## WDR46 – Chromosome 6 open reading frame 11, Bos taurus

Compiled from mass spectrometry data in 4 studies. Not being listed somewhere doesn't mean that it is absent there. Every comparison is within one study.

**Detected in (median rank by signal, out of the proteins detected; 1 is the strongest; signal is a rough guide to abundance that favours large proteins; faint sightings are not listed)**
- blastocyst; no. 1300 of 2000 (1 study)
- MDBK cells; no. 1700 of 3100 (1 study)
- MDBK cells (Bos taurus with Caprine alphaherpesvirus 1); no. 1700 of 3100 (1 study)
- myoblasts; no. 2200 of 4800 (1 study)
- granulosa cells; no. 2800 of 4100 (1 study)